Sus scrofa Charged multivesicular body protein 2A (CHMP2A)

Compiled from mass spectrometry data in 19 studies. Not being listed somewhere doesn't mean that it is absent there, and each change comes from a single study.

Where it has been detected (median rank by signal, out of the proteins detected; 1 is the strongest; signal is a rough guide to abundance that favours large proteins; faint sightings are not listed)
- lung | no. 1100 of 6100 (1 study)
- distal colon | no. 800 of 3200 (1 study)
- proximal colon | no. 920 of 3500 (1 study)
- duodenum | no. 990 of 3500 (1 study)
- cecum | no. 1100 of 3500 (1 study)
- pancreatic ductal organoids | no. 1700 of 8300 (1 study)
- lung | no. 1300 of 4600 (1 study)
- stomach fundus | no. 1000 of 2400 (1 study)
- liver | no. 1600 of 5600 (1 study)
- stomach pylorus | no. 1400 of 3000 (1 study)
- peripheral blood mononuclear cells | no. 1400 of 2800 (1 study)
- IPEC-J2 cells | no. 1200 of 2000 (1 study)
- caudate nucleus | no. 1900 of 5100 (1 study)
- endometrium | no. 1900 of 5100 (1 study)
- left ventricle | no. 1900 of 5000 (1 study)
- anterior pituitary cells | no. 2200 of 6400 (1 study)
- pancreas | no. 2300 of 6500 (2 studies, 1800 to 2700)
- IPEC-J2 cells (Sus scrofa with Salmonella enterica) | no. 1400 of 2100 (1 study)
- kidney | no. 1800 of 3300 (1 study)
- ileum | no. 2000 of 3300 (1 study)
- right ventricle | no. 2500 of 5000 (1 study)
- jejunum | no. 2200 of 3500 (1 study)
- cerebral cortex | no. 2700 of 4600 (1 study)
- granulosa cells | no. 2600 of 4300 (1 study)
- right atrium | no. 3200 of 5200 (1 study)
- left atrium | no. 3200 of 5200 (1 study)
- longissimus dorsi muscle | no. 3200 of 5100 (1 study)

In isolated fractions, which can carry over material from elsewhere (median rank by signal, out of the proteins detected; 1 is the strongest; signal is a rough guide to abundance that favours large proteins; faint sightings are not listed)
- seminal plasma, extracellular vesicles | no. 180 of 1700 (3 studies, 170 to 460)

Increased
- longissimus dorsi muscle of large-body Lijiang pigs; 6 months vs 0 months old, large-body Lijiang pigs: 2.5× (n=3)
- longissimus dorsi muscle of small-body Lijiang pigs; 6 months vs 0 months old, small-body Lijiang pigs: 2.6× (n=3)